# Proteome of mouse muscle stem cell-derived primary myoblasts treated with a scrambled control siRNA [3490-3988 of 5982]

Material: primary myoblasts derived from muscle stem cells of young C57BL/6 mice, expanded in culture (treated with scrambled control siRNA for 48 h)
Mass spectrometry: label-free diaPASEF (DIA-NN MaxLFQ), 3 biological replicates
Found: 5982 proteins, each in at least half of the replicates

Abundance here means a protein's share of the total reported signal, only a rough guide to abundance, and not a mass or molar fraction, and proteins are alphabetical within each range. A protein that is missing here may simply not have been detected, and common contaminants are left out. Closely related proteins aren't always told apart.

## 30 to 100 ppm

| gene | protein |
| --- | --- |
| Aars2 | Alanine--tRNA ligase, mitochondrial |
| Aatf | Protein AATF |
| Abraxas2 | BRISC complex subunit Abraxas 2 |
| Acap2 | Arf-GAP with coiled-coil, ANK repeat and PH domain-containing protein 2 |
| Acbd6 | Acyl-CoA-binding domain-containing protein 6 |
| Adat2 | tRNA-specific adenosine deaminase 2 |
| Afg3l1 | Mitochondrial inner membrane m-AAA protease component AFG3L1 |
| Agk | Acylglycerol kinase, mitochondrial |
| Agpat4 | 1-acyl-sn-glycerol-3-phosphate acyltransferase delta |
| Ak4 | Adenylate kinase 4, mitochondrial |
| Aldh5a1 | Succinate-semialdehyde dehydrogenase, mitochondrial |
| Amfr | E3 ubiquitin-protein ligase AMFR |
| Angel2 | Protein angel homolog 2 |
| Ano10 | Anoctamin-10 |
| Apmap | Adipocyte plasma membrane-associated protein |
| Apobec2 | C->U-editing enzyme APOBEC-2 |
| App | Amyloid-beta precursor protein |
| Arhgap23 | Rho GTPase-activating protein 23 |
| Asap1 | Arf-GAP with SH3 domain, ANK repeat and PH domain-containing protein 1 |
| Ascc2 | Activating signal cointegrator 1 complex subunit 2 |
| Atl2 | Atlastin-2 |
| Atp2b4 | Plasma membrane calcium-transporting ATPase 4 |
| Atp6v0a2 | V-type proton ATPase 116 kDa subunit a 2 |
| Atp6v1h | V-type proton ATPase subunit H |
| Baiap2l1 | BAR/IMD domain-containing adapter protein 2-like 1 |
| Bckdhb | 2-oxoisovalerate dehydrogenase subunit beta, mitochondrial |
| Bckdk | Branched-chain alpha-ketoacid dehydrogenase kinase |
| Brap | BRCA1-associated protein |
| Brd3 | Bromodomain-containing protein 3 |
| Brd4 | Bromodomain-containing protein 4 |
| Ca13 | Carbonic anhydrase 13 |
| Cap2 | Adenylyl cyclase-associated protein 2 |
| Casc3 | Protein CASC3 |
| Cbl | E3 ubiquitin-protein ligase CBL |
| Ccdc43 | Coiled-coil domain-containing protein 43 |
| Ccdc88a | Girdin |
| Cdc42bpb | Serine/threonine-protein kinase MRCK beta |
| Cdkn2aip | CDKN2A-interacting protein |
| Cdkn2aipnl | CDKN2AIP N-terminal-like protein |
| Cdon | Cell adhesion molecule-related/down-regulated by oncogenes |
| Chchd1 | Small ribosomal subunit protein mS37 |
| Chka | Choline kinase alpha |
| Chrac1 | Chromatin accessibility complex protein 1 |
| Chst14 | Carbohydrate sulfotransferase 14 |
| Cmss1 | Protein CMSS1 |
| Cnot10 | CCR4-NOT transcription complex subunit 10 |
| Cntn1 | Contactin-1 |
| Coa7 | Cytochrome c oxidase assembly factor 7 |
| Cog2 | Conserved oligomeric Golgi complex subunit 2 |
| Cog3 | Conserved oligomeric Golgi complex subunit 3 |
| Col2a1 | Collagen alpha-1(II) chain |
| Col4a2 | Collagen alpha-2(IV) chain |
| Cox7a2l | Cytochrome c oxidase subunit 7A2-like, mitochondrial |
| Cplx2/Cplx1 | Complexin-2 |
| Crat | Carnitine O-acetyltransferase |
| Crbn | Protein cereblon |
| Crebbp/Ep300 | Histone lysine acetyltransferase CREBBP |
| Csnk1e | Casein kinase I isoform epsilon |
| Csnk1g3/Csnk1g1/Csnk1g2 | Casein kinase I isoform gamma-3 |
| Csrp3 | Cysteine and glycine-rich protein 3 |
| Ctps2 | CTP synthase 2 |
| Custos | Protein CUSTOS |
| Cwc27 | Spliceosome-associated protein CWC27 homolog |
| Cybc1 | Cytochrome b-245 chaperone 1 |
| Dbt | Lipoamide acyltransferase component of branched-chain alpha-keto acid dehydrogenase complex, mitochondrial |
| Dcaf5 | DDB1- and CUL4-associated factor 5 |
| Dcun1d1 | DCN1-like protein 1 |
| Ddx24 | ATP-dependent RNA helicase DDX24 |
| Ddx31 | ATP-dependent DNA helicase DDX31 |
| Dennd4c | DENN domain-containing protein 4C |
| Dhodh | Dihydroorotate dehydrogenase (quinone), mitochondrial |
| Dis3l2 | DIS3-like exonuclease 2 |
| Dlg1 | Disks large homolog 1 |
| Dnaaf5 | Dynein axonemal assembly factor 5 |
| Dnajc24 | DnaJ homolog subfamily C member 24 |
| Dph1 | 2-(3-amino-3-carboxypropyl)histidine synthase subunit 1 |
| Dph2 | 2-(3-amino-3-carboxypropyl)histidine synthase subunit 2 |
| Dpp7 | Dipeptidyl peptidase 2 |
| Dpy19l3 | Protein C-mannosyl-transferase DPY19L3 |
| Eefsec | Selenocysteine-specific elongation factor |
| Eif4ebp1 | Eukaryotic translation initiation factor 4E-binding protein 1 |
| Eml2 | Echinoderm microtubule-associated protein-like 2 |
| Enc1 | Ectoderm-neural cortex protein 1 |
| Enoph1 | Enolase-phosphatase E1 |
| Epb41 | Protein 4.1 |
| Ergic2 | Endoplasmic reticulum-Golgi intermediate compartment protein 2 |
| Eri3 | ERI1 exoribonuclease 3 |
| Esf1 | ESF1 homolog |
| Exoc1 | Exocyst complex component 1 |
| Exosc9 | Exosome complex component RRP45 |
| Fbxl8 | F-box/LRR-repeat protein 8 |
| Fbxo3 | F-box only protein 3 |
| Fcho2 | F-BAR domain only protein 2 |
| Fcsk | L-fucose kinase |
| Fdx2 | Ferredoxin-2, mitochondrial |
| Fdxr | NADPH:adrenodoxin oxidoreductase, mitochondrial |
| Fhip2a | FHF complex subunit HOOK interacting protein 2A |
| Fmnl3 | Formin-like protein 3 |
| Gabarap | Gamma-aminobutyric acid receptor-associated protein |
| Gins4 | DNA replication complex GINS protein SLD5 |
| Gipc1 | PDZ domain-containing protein GIPC1 |
| Glce | D-glucuronyl C5-epimerase |
| Gm29609 | General transcription factor IIIC, polypeptide 2, beta |
| Gng12 | Guanine nucleotide-binding protein G(I)/G(S)/G(O) subunit gamma-12 |
| Golgb1 | Golgin B1 |
| Golph3 | Golgi phosphoprotein 3 |
| Gpn3 | GPN-loop GTPase 3 |
| Grk2 | Beta-adrenergic receptor kinase 1 |
| Gtf3c3 | General transcription factor IIIC, polypeptide 3 |
| Gtf3c4 | General transcription factor 3C polypeptide 4 |
| Guf1 | Translation factor Guf1, mitochondrial |
| Hax1 | HCLS1-associated protein X-1 |
| Hcfc2 | Host cell factor 2 |
| Hebp2 | Heme-binding protein 2 |
| Hmg20a | High mobility group protein 20A |
| Hmgcs1 | Hydroxymethylglutaryl-CoA synthase, cytoplasmic |
| Hsd17b8 | (3R)-3-hydroxyacyl-CoA dehydrogenase |
| Hspb2 | Heat shock protein beta-2 |
| Ints14 | Integrator complex subunit 14 |
| Ints6 | Integrator complex subunit 6 |
| Irf2bp2 | Interferon regulatory factor 2-binding protein 2 |
| Itch | E3 ubiquitin-protein ligase Itchy |
| Itprip | Inositol 1,4,5-trisphosphate receptor-interacting protein |
| Jup | Junction plakoglobin |
| Kat7 | Histone acetyltransferase KAT7 |
| Kdm3b | Lysine-specific demethylase 3B |
| Kif20a | Kinesin-like protein KIF20A |
| Kif22 | Kinesin-like protein KIF22 |
| Klhdc4 | Kelch domain containing 4 |
| Kpna1 | Importin subunit alpha-5 |
| Ksr1 | Kinase suppressor of Ras 1 |
| Kyat3 | Kynurenine--oxoglutarate transaminase 3 |
| Lonp2 | Lon protease homolog 2, peroxisomal |
| Lrrk2 | Leucine-rich repeat serine/threonine-protein kinase 2 |
| Malsu1 | Mitochondrial assembly of ribosomal large subunit protein 1 |
| Man2b2 | Epididymis-specific alpha-mannosidase |
| Mapk14 | Mitogen-activated protein kinase 14 |
| Mapk9 | Mitogen-activated protein kinase 9 |
| Mb | Myoglobin |
| Mbd2 | Methyl-CpG-binding domain protein 2 |
| Mcee | Methylmalonyl-CoA epimerase, mitochondrial |
| Mcts2 | Malignant T-cell-amplified sequence 2 |
| Med10 | Mediator of RNA polymerase II transcription subunit 10 |
| Med12 | Mediator of RNA polymerase II transcription subunit 12 |
| Med21 | Mediator of RNA polymerase II transcription subunit 21 |
| Med4 | Mediator of RNA polymerase II transcription subunit 4 |
| Milr1 | Mast cell immunoglobulin like receptor 1 |
| Mkln1 | Muskelin |
| Mllt11 | Protein AF1q |
| Mlst8 | Target of rapamycin complex subunit LST8 |
| Mme | Neprilysin |
| Mrpl33 | Large ribosomal subunit protein bL33m |
| Mrpl44 | Large ribosomal subunit protein mL44 |
| Mrpl57 | Large ribosomal subunit protein mL63 |
| Mrps2 | Small ribosomal subunit protein uS2m |
| Mrps24 | Small ribosomal subunit protein uS3m |
| Mrps6 | Small ribosomal subunit protein bS6m |
| Mta3 | Metastasis-associated protein MTA3 |
| Mtmr2 | Phosphatidylinositol-3,5-bisphosphate 3-phosphatase MTMR2 |
| Mtmr6 | Phosphatidylinositol-3,5-bisphosphate 3-phosphatase MTMR6 |
| Naa40 | N-alpha-acetyltransferase 40 |
| Nabp2 | SOSS complex subunit B1 |
| Nadk2 | NAD kinase 2, mitochondrial |
| Ncbp3 | Nuclear cap-binding protein subunit 3 |
| Ncdn | Neurochondrin |
| Ncs1 | Neuronal calcium sensor 1 |
| Ndufaf1 | Complex I intermediate-associated protein 30, mitochondrial |
| Nelfe | Negative elongation factor E |
| Ngdn | Neuroguidin |
| Ngly1 | Peptide-N(4)-(N-acetyl-beta-glucosaminyl)asparagine amidase |
| Nipbl | Nipped-B-like protein |
| Nol8 | Nucleolar protein 8 |
| Nom1 | Nucleolar MIF4G domain-containing protein 1 |
| Nucb2 | Nucleobindin-2 |
| Ocrl | Inositol polyphosphate 5-phosphatase OCRL |
| Ogdhl | oxoglutarate dehydrogenase (succinyl-transferring) |
| Pank2 | Pantothenate kinase 2, mitochondrial |
| Parg | Poly(ADP-ribose) glycohydrolase |
| Pcbp3 | Poly(rC)-binding protein 3 |
| Pcid2 | PCI domain-containing protein 2 |
| Pcyt1a | Choline-phosphate cytidylyltransferase A |
| Pdcd2l | Programmed cell death protein 2-like |
| Pde6d | Retinal rod rhodopsin-sensitive cGMP 3',5'-cyclic phosphodiesterase subunit delta |
| Pdpk1 | 3-phosphoinositide-dependent protein kinase 1 |
| Pdxp | Chronophin |
| Phip | PH-interacting protein |
| Pias2 | E3 SUMO-protein ligase PIAS2 |
| Plcl1 | Inactive phospholipase C-like protein 1 |
| Plekha2 | Pleckstrin homology domain-containing family A member 2 |
| Plekhg5 | Pleckstrin homology domain containing, family G (with RhoGef domain) member 5 |
| Pmf1 | Polyamine-modulated factor 1 |
| Pola1 | DNA polymerase alpha catalytic subunit |
| Pold2 | DNA polymerase delta subunit 2 |
| Polr2d | DNA-directed RNA polymerase II subunit RPB4 |
| Ppil3 | Peptidyl-prolyl cis-trans isomerase-like 3 |
| Ppp1r21 | Protein phosphatase 1 regulatory subunit 21 |
| Ppp2r2d | Serine/threonine-protein phosphatase 2A 55 kDa regulatory subunit B delta isoform |
| Ppp3cb | Serine/threonine-protein phosphatase 2B catalytic subunit beta isoform |
| Ppp4r3b | Serine/threonine-protein phosphatase 4 regulatory subunit 3B |
| Ppp6r1 | Serine/threonine-protein phosphatase 6 regulatory subunit 1 |
| Prmt3 | Protein arginine N-methyltransferase 3 |
| Prmt7 | Protein arginine N-methyltransferase 7 |
| Prr14 | Proline-rich protein 14 |
| Ptrhd1 | Putative peptidyl-tRNA hydrolase PTRHD1 |
| Q3TQI7 | Splicing factor C9orf78 homolog |
| Q8C3W1 | Uncharacterized protein C1orf198 homolog |
| Qrsl1 | Glutamyl-tRNA(Gln) amidotransferase subunit A, mitochondrial |
| Rab4b | Ras-related protein Rab-4B |
| Rabif | Guanine nucleotide exchange factor MSS4 |
| Rad23a | UV excision repair protein RAD23 homolog A |
| Ralgapb | Ral GTPase-activating protein subunit beta |
| Ranbp9 | Ran-binding protein 9 |
| Rap2b | Ras-related protein Rap-2b |
| Rbm42 | RNA-binding protein 42 |
| Rbm6 | RNA binding motif protein 6 |
| Rchy1 | RING finger and CHY zinc finger domain-containing protein 1 |
| Rcor1 | REST corepressor 1 |
| Rdh14 | Retinol dehydrogenase 14 |
| Rdh5 | Retinol dehydrogenase 5 |
| Riok3 | Serine/threonine-protein kinase RIO3 |
| Ripk1 | Receptor-interacting serine/threonine-protein kinase 1 |
| Rmnd5a | E3 ubiquitin-protein ligase RMND5A |
| Rnf181 | E3 ubiquitin-protein ligase RNF181 |
| Rnf214 | RING finger protein 214 |
| Rpap3 | RNA polymerase II-associated protein 3 |
| Rps6kb1 | Ribosomal protein S6 kinase beta-1 |
| Rptor | Regulatory associated protein of MTOR, complex 1 |
| Rras | Ras-related protein R-Ras |
| Rtf1 | RNA polymerase-associated protein RTF1 homolog |
| Runx2 | Runt-related transcription factor 2 |
| Saal1 | Protein SAAL1 |
| Sacs | Sacsin |
| Samd4b | Sterile alpha motif domain containing 4B |
| Sap30bp | SAP30-binding protein |
| Sco1 | Protein SCO1 homolog, mitochondrial |
| Sdhd | Succinate dehydrogenase [ubiquinone] cytochrome b small subunit, mitochondrial |
| Sec62 | Translocation protein SEC62 |
| Sema3a | Semaphorin-3A |
| Serpinb2 | Plasminogen activator inhibitor 2, macrophage |
| Sestd1 | SEC14 domain and spectrin repeat-containing protein 1 |
| Setd7 | Histone-lysine N-methyltransferase SETD7 |
| Sgca | Alpha-sarcoglycan |
| Sh3bp1 | SH3 domain-binding protein 1 |
| Sh3pxd2b | SH3 and PX domain-containing protein 2B |
| Shc1 | SHC-transforming protein 1 |
| Sik3 | Serine/threonine-protein kinase SIK3 |
| Six1 | Homeobox protein SIX1 |
| Slc25a1 | Tricarboxylate transport protein, mitochondrial |
| Slc29a1 | Equilibrative nucleoside transporter 1 |
| Slx9 | Ribosome biogenesis protein SLX9 homolog |
| Smap1 | Stromal membrane-associated protein 1 |
| Snx7 | Sorting nexin-7 |
| Spin1 | Spindlin-1 |
| Ssbp3/Ssbp2 | Single-stranded DNA-binding protein 3 |
| Stambp | STAM-binding protein |
| Stard7 | StAR-related lipid transfer protein 7, mitochondrial |
| Stat3 | Signal transducer and activator of transcription 3 |
| Stk38 | Serine/threonine-protein kinase 38 |
| Strip1 | Striatin-interacting protein 1 |
| Stt3a | Dolichyl-diphosphooligosaccharide--protein glycosyltransferase subunit STT3A |
| Stx16 | Syntaxin-16 |
| Stx17 | Syntaxin-17 |
| Stxbp3 | Syntaxin-binding protein 3 |
| Sugp1 | SURP and G-patch domain-containing protein 1 |
| Suox | Sulfite oxidase, mitochondrial |
| Syde1 | Synapse defective 1, Rho GTPase, homolog 1 (C. elegans) |
| Syn1 | Synapsin-1 |
| Syne3 | Nesprin-3 |
| Taok1 | Serine/threonine-protein kinase TAO1 |
| Tcf25 | Ribosome quality control complex subunit TCF25 |
| Ten1 | CST complex subunit TEN1 |
| Tfcp2 | Alpha-globin transcription factor CP2 |
| Timm29 | Mitochondrial import inner membrane translocase subunit Tim29 |
| Tmem209 | Transmembrane protein 209 |
| Tmem97 | Sigma intracellular receptor 2 |
| Tomm20 | Mitochondrial import receptor subunit TOM20 homolog |
| Tpmt | Thiopurine S-methyltransferase |
| Tpst2 | Protein-tyrosine sulfotransferase 2 |
| Tradd | Tumor necrosis factor receptor type 1-associated DEATH domain protein |
| Trappc11 | Trafficking protein particle complex subunit 11 |
| Trappc3 | Trafficking protein particle complex subunit 3 |
| Trip10 | Cdc42-interacting protein 4 |
| Trip11 | Thyroid hormone receptor interactor 11 |
| Trmt10a | tRNA methyltransferase 10 homolog A |
| Trmt10c | tRNA methyltransferase 10 homolog C |
| Tssc4 | U5 small nuclear ribonucleoprotein TSSC4 |
| Tubb3 | Tubulin beta-3 chain |
| Ubac1 | Ubiquitin-associated domain-containing protein 1 |
| Ube2f | NEDD8-conjugating enzyme UBE2F |
| Ube4a | Ubiquitin conjugation factor E4 |
| Ubqln4 | Ubiquilin-4 |
| Ubr1 | E3 ubiquitin-protein ligase UBR1 |
| Ubxn1 | UBX domain-containing protein 1 |
| Uckl1 | Uridine-cytidine kinase-like 1 |
| Urb1 | Nucleolar pre-ribosomal-associated protein 1 |
| Uros | Uroporphyrinogen-III synthase |
| Use1 | Vesicle transport protein USE1 |
| Usp24 | Ubiquitin carboxyl-terminal hydrolase 24 |
| Usp28 | Ubiquitin carboxyl-terminal hydrolase 28 |
| Utp23 | rRNA-processing protein UTP23 homolog |
| Utp25 | U3 small nucleolar RNA-associated protein 25 homolog |
| Utp6 | U3 small nucleolar RNA-associated protein 6 homolog |
| Vps11 | Vacuolar protein sorting-associated protein 11 homolog |
| Vps13a | Intermembrane lipid transfer protein VPS13A |
| Vps37c | Vacuolar protein sorting-associated protein 37C |
| Vps50 | Syndetin |
| Vps51 | Vacuolar protein sorting-associated protein 51 homolog |
| Wasl | Actin nucleation-promoting factor WASL |
| Wdfy3 | WD repeat and FYVE domain-containing protein 3 |
| Wdr4 | tRNA (guanine-N(7)-)-methyltransferase non-catalytic subunit WDR4 |
| Wdr45b | WD repeat domain phosphoinositide-interacting protein 3 |
| Wdr70 | WD repeat-containing protein 70 |
| Wdr74 | WD repeat-containing protein 74 |
| Wdr91 | WD repeat-containing protein 91 |
| Xrcc1 | DNA repair protein XRCC1 |
| Yeats2 | YEATS domain-containing protein 2 |
| Yrdc | Threonylcarbamoyl-AMP synthase |
| Zc3h18 | Zinc finger CCCH domain-containing protein 18 |
| Zcchc4 | rRNA N(6)-adenosine-methyltransferase ZCCHC4 |
| Zcchc9 | Zinc finger CCHC domain-containing protein 9 |
| Zeb2 | Zinc finger E-box-binding homeobox 2 |
| Zmiz1 | Zinc finger MIZ domain-containing protein 1 |
| Zmpste24 | CAAX prenyl protease 1 homolog |
| Znf330 | Zinc finger protein 330 |
| Znf568 | Zinc finger protein 568 |
| Zswim8 | Zinc finger SWIM domain-containing protein 8 |

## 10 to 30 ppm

| gene | protein name |
| --- | --- |
| Abcb7 | Iron-sulfur clusters transporter ABCB7, mitochondrial |
| Acyp2 | Acylphosphatase-2 |
| Adam10 | Disintegrin and metalloproteinase domain-containing protein 10 |
| Adpgk | ADP-dependent glucokinase |
| Agap3 | Arf-GAP with GTPase, ANK repeat and PH domain-containing protein 3 |
| Agpat5 | 1-acyl-sn-glycerol-3-phosphate acyltransferase epsilon |
| Akap10 | A-kinase anchor protein 10, mitochondrial |
| Akt3 | RAC-gamma serine/threonine-protein kinase |
| Alkbh3 | Alpha-ketoglutarate-dependent dioxygenase alkB homolog 3 |
| Alkbh5 | RNA demethylase ALKBH5 |
| Ankrd1 | Ankyrin repeat domain-containing protein 1 |
| Arhgap5 | Rho GTPase-activating protein 5 |
| Arid2 | AT-rich interactive domain-containing protein 2 |
| Armcx1 | Armadillo repeat-containing X-linked protein 1 |
| Ate1 | Arginyl-tRNA--protein transferase 1 |
| Atg5 | Autophagy protein 5 |
| Atp13a3 | Polyamine-transporting ATPase 13A3 |
| Calcoco1 | Calcium-binding and coiled-coil domain-containing protein 1 |
| Ccdc93 | Coiled-coil domain-containing protein 93 |
| Ccnh | Cyclin-H |
| Ccnt1 | Cyclin-T1 |
| Cd276 | CD276 antigen |
| Cdc27 | Cell division cycle protein 27 homolog |
| Cdc42ep4 | Cdc42 effector protein 4 |
| Cds2 | Phosphatidate cytidylyltransferase 2 |
| Cers5 | Ceramide synthase 5 |
| Champ1 | Chromosome alignment-maintaining phosphoprotein 1 |
| Chrng | Acetylcholine receptor subunit gamma |
| Cit | Citron Rho-interacting kinase |
| Cnot6l | CCR4-NOT transcription complex subunit 6-like |
| Cobl | Protein cordon-bleu |
| Coro7 | Coronin-7 |
| Csnk1g1 | Casein kinase I isoform gamma-1 |
| Cyld | Ubiquitin carboxyl-terminal hydrolase CYLD |
| Ddrgk1 | DDRGK domain-containing protein 1 |
| Ddx11 | ATP-dependent DNA helicase DDX11 |
| Dera | Deoxyribose-phosphate aldolase |
| Dhx16 | RNA helicase |
| Dnajc17 | DnaJ homolog subfamily C member 17 |
| Dnajc19 | Mitochondrial import inner membrane translocase subunit TIM14 |
| Dok1 | Docking protein 1 |
| Dpy19l1 | Protein C-mannosyl-transferase DPY19L1 |
| Dtna | Dystrobrevin alpha |
| Ensa | Alpha-endosulfine |
| Epb41l3 | Band 4.1-like protein 3 |
| Epn1 | Epsin-1 |
| Erap1 | Endoplasmic reticulum aminopeptidase 1 |
| Faim | Fas apoptotic inhibitory molecule 1 |
| Fam50a | Protein FAM50A |
| Fam76b | Protein FAM76B |
| Fanci | Fanconi anemia group I protein homolog |
| Fbxo22 | F-box only protein 22 |
| Filip1l | Filamin A-interacting protein 1-like |
| Fn3krp | Ketosamine-3-kinase |
| Foxo3 | Forkhead box protein O3 |
| Frmd8 | FERM domain-containing protein 8 |
| Fxn | Frataxin, mitochondrial |
| Gchfr | GTP cyclohydrolase 1 feedback regulatory protein |
| Ggct | Gamma-glutamylcyclotransferase |
| Ggcx | Vitamin K-dependent gamma-carboxylase |
| Gla | Alpha-galactosidase A |
| Gle1 | mRNA export factor GLE1 |
| Golga5 | Golgin subfamily A member 5 |
| Gtf2e2 | General transcription factor IIE subunit 2 |
| Homer3 | Homer protein homolog 3 |
| Htt | Huntingtin |
| Igf2bp1 | Insulin-like growth factor 2 mRNA-binding protein 1 |
| Igfbp5 | Insulin-like growth factor-binding protein 5 |
| IntS13 | Integrator complex subunit 13 |
| Ints3 | Integrator complex subunit 3 |
| Ipo11 | Importin-11 |
| Jagn1 | Protein jagunal homolog 1 |
| Jun | Transcription factor Jun |
| Katna1 | Katanin p60 ATPase-containing subunit A1 |
| Kctd12 | BTB/POZ domain-containing protein KCTD12 |
| Khdrbs3 | KH domain-containing, RNA-binding, signal transduction-associated protein 3 |
| Kiaa2013 | Uncharacterized protein KIAA2013 |
| Kif3b | Kinesin-like protein KIF3B |
| Kifap3 | Kinesin-associated protein 3 |
| Klhl22 | Kelch-like protein 22 |
| L3hypdh | Trans-L-3-hydroxyproline dehydratase |
| Lars2 | Probable leucine--tRNA ligase, mitochondrial |
| Lpcat1 | Lysophosphatidylcholine acyltransferase 1 |
| Lrch3 | DISP complex protein LRCH3 |
| Mcub | Calcium uniporter regulatory subunit MCUb, mitochondrial |
| Med14 | Mediator of RNA polymerase II transcription subunit 14 |
| Med16 | Mediator of RNA polymerase II transcription subunit 16 |
| Med18 | Mediator of RNA polymerase II transcription subunit 18 |
| Mettl9 | Protein-L-histidine N-pros-methyltransferase |
| Mex3d | Mex3 RNA binding family member D |
| Mfn2 | Mitofusin-2 |
| Mia2 | Melanoma inhibitory activity protein 2 |
| Msra | Mitochondrial peptide methionine sulfoxide reductase |
| Naa20 | N-alpha-acetyltransferase 20 |
| Naa38 | N-alpha-acetyltransferase 38, NatC auxiliary subunit |
| Nacc1 | Nucleus accumbens-associated protein 1 |
| Ndufaf5 | Arginine-hydroxylase NDUFAF5, mitochondrial |
| Ndufaf6 | NADH dehydrogenase (ubiquinone) complex I, assembly factor 6 |
| Nfkb2 | Nuclear factor NF-kappa-B p100 subunit |
| Nr2c2ap | Nuclear receptor 2C2-associated protein |
| Omd | Osteomodulin |
| Osbpl1a | Oxysterol-binding protein-related protein 1 |
| Osbpl5 | Oxysterol-binding protein-related protein 5 |
| Osbpl8 | Oxysterol-binding protein-related protein 8 |
| Oxa1l | Mitochondrial inner membrane protein OXA1L |
| P4ha2 | Prolyl 4-hydroxylase subunit alpha-2 |
| Pan2 | PAN2-PAN3 deadenylation complex catalytic subunit Pan2 |
| Papola | Poly(A) polymerase alpha |
| Pcca | Propionyl-CoA carboxylase alpha chain, mitochondrial |
| Pcm1 | Pericentriolar material 1 protein |
| Pdlim2 | PDZ and LIM domain protein 2 |
| Pdzd11 | PDZ domain-containing protein 11 |
| Pex19 | Peroxisomal biogenesis factor 19 |
| Phykpl | 5-phosphohydroxy-L-lysine phospho-lyase |
| Polr3k | DNA-directed RNA polymerase III subunit RPC10 |
| Prkci | Protein kinase C iota type |
| Prorsd1 | Prolyl-tRNA synthetase associated domain-containing protein 1 |
| Psmg3 | Proteasome assembly chaperone 3 |
| Pter | N-acetyltaurine hydrolase |
| Ptpn9 | Tyrosine-protein phosphatase non-receptor type 9 |
| Pwwp3a | PWWP domain-containing DNA repair factor 3A |
| Qrich1 | Transcriptional regulator QRICH1 |
| Rabep2 | Rab GTPase-binding effector protein 2 |
| Rad51 | DNA repair protein RAD51 homolog 1 |
| Rai1 | Retinoic acid-induced protein 1 |
| Rbm34 | RNA-binding protein 34 |
| Rrad | GTP-binding protein RAD |
| Samd4a | Protein Smaug homolog 1 |
| Scnm1 | Sodium channel modifier 1 |
| Sco2 | Protein SCO2 homolog, mitochondrial |
| Sh2b1 | SH2B adapter protein 1 |
| Sirt1 | NAD-dependent protein deacetylase sirtuin-1 |
| Slc27a3 | Long-chain fatty acid transport protein 3 |
| Slc7a6os | Probable RNA polymerase II nuclear localization protein SLC7A6OS |
| Smg8 | Nonsense-mediated mRNA decay factor SMG8 |
| Smpd2 | Sphingomyelin phosphodiesterase 2 |
| Smpx | Small muscular protein |
| Smyd1 | Histone-lysine N-methyltransferase Smyd1 |
| Spats2l | Spermatogenesis associated, serine-rich 2-like |
| Spcs3 | Signal peptidase complex subunit 3 |
| Spg21 | Maspardin |
| Srpk2 | SRSF protein kinase 2 |
| Ss18 | Protein SSXT |
| Stxbp4 | Syntaxin-binding protein 4 |
| Sumo2 | Small ubiquitin-related modifier 2 |
| Synpo2 | Synaptopodin-2 |
| Tarbp2 | RISC-loading complex subunit TARBP2 |
| Tbc1d5 | TBC1 domain family member 5 |
| Tefm | Transcription elongation factor, mitochondrial |
| Timp1 | Metalloproteinase inhibitor 1 |
| Timp2 | Metalloproteinase inhibitor 2 |
| Tmem59 | Transmembrane protein 59 |
| Trappc2 | Trafficking protein particle complex subunit 2 |
| Trim25 | E3 ubiquitin/ISG15 ligase TRIM25 |
| Tsc22d2 | TSC22 domain family protein 2 |
| Ttc21b | Tetratricopeptide repeat protein 21B |
| Ttc33 | Tetratricopeptide repeat protein 33 |
| Txnl4a | Thioredoxin-like protein 4A |
| Ube2b | Ubiquitin-conjugating enzyme E2 B |
| Ubr5 | Ubiquitin protein ligase E3 component n-recognin 5 |
| Ubr7 | Putative E3 ubiquitin-protein ligase UBR7 |
| Unc119b | Protein unc-119 homolog B |
| Usp16 | Ubiquitin carboxyl-terminal hydrolase 16 |
| Usp40 | Ubiquitin carboxyl-terminal hydrolase 40 |
| Vps28 | Vacuolar protein sorting-associated protein 28 homolog |
| Vps33b | Vacuolar protein sorting-associated protein 33B |
| Vrk2 | Serine/threonine-protein kinase VRK2 |
| Wac | WW domain-containing adapter protein with coiled-coil |
| Washc2 | WASH complex subunit 2 |
| Wdr33 | pre-mRNA 3' end processing protein WDR33 |
| Zc3hc1 | Zinc finger C3HC-type protein 1 |
| Zfp384 | Zinc finger protein 384 |
| Zscan21 | Zinc finger and SCAN domain-containing protein 21 |